## SLC25A12 SLC25A12 protein in Bos taurus

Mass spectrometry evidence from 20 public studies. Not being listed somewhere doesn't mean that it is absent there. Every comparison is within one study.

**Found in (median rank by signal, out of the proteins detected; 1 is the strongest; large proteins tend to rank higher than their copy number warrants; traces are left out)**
* cerebral cortex  #130 of 1200 (1 study)
* arcuate nucleus  #260 of 4300 (1 study)
* embryo  #320 of 1700 (1 study)
* 8-12 cell embryo  #340 of 1600 (1 study)
* longissimus thoracis muscle  #210 of 600 (1 study)
* skeletal muscle  #280 of 940 (1 study)
* granulosa cells  #680 of 4100 (1 study)
* 4-6 cell embryo  #510 of 1600 (1 study)
* anterior pituitary  #780 of 3800 (1 study)
* MDBK cells (Bos taurus with Caprine alphaherpesvirus 1)  #730 of 3100 (1 study)
* MDBK cells  #820 of 3100 (1 study)
* sperm  #650 of 1700 (3 studies, 640 to 900)
* blastocyst  #760 of 2200 (2 studies, 640 to 890)
* kidney  #1400 of 5200 (1 study)
* rumen epithelium  #1200 of 3000 (1 study)
* corpus luteum  #930 of 1700 (1 study)
* endometrial epithelial cells  #1000 of 1700 (1 study)
* testis  #2200 of 4400 (1 study)

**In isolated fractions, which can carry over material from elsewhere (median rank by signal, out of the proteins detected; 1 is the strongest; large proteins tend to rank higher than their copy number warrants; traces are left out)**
* heart, mitochondria  #120 of 3500 (1 study)
* rod outer segments, membranes  #700 of 2900 (1 study)

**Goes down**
* corpus luteum of German Fleckvieh dairy cows; estrous cycle day 3-4 vs day 1-2: 2.8× (n=8)